Gallus gallus OXA1L Membrane insertase YidC/Oxa/ALB C-terminal domain-containing protein

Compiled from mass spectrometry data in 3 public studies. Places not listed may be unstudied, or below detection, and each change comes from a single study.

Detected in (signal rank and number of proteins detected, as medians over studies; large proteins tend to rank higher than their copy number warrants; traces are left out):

- DT40 cells — no. 1800 of 4100 (1 study)
- brain — no. 2200 of 6300 (1 study)
- liver — no. 2400 of 5300 (1 study)